Ribosomal protein L15 (rpl15.S) in Xenopus laevis

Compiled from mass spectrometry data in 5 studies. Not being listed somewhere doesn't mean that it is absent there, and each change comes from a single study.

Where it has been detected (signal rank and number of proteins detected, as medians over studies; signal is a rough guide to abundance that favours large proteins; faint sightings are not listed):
- oocytes	no. 260 of 5100 (1 study)
- animal cap blastomeres	no. 110 of 740 (1 study)
- blastomeres	no. 71 of 100 (1 study)
- D11 blastomere	no. 180 of 430 (1 study)

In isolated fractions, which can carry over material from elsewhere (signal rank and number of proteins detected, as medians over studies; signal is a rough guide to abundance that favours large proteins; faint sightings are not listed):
- D11 blastomere, aspirated subcellular portion	no. 290 of 1200 (1 study)

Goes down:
- chromatin-bound proteins from sperm chromatin incubated in Xenopus laevis egg extract | Polk depletion vs mock depletion, on UV-C treated sperm chromatin | quantified only in UV mock (n=4)